Title: pscC Type 3 secretion system secretin, Pseudomonas aeruginosa [Q9I319]

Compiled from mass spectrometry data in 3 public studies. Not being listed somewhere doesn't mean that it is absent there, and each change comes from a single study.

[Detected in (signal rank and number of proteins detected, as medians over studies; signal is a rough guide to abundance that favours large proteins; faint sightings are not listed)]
cultured cells (Pseudomonas aeruginosa with Pseudomonas phage phiKZ) — no. 2000 of 3300 (1 study)

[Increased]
nutrient-replete growth vs 48 h nitrogen starvation — Pseudomonas aeruginosa UCBPP-PA14 cells in MOPS minimal medium — 79× (n=4)

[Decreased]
oxaborole-resistant mutant 7 vs wild type — Pseudomonas aeruginosa cultured in LB medium to early stationary phase — quantified only in Wild type (n=4)
oxaborole-resistant mutant 11 vs wild type — Pseudomonas aeruginosa cultured in LB medium to early stationary phase — quantified only in Wild type (n=4)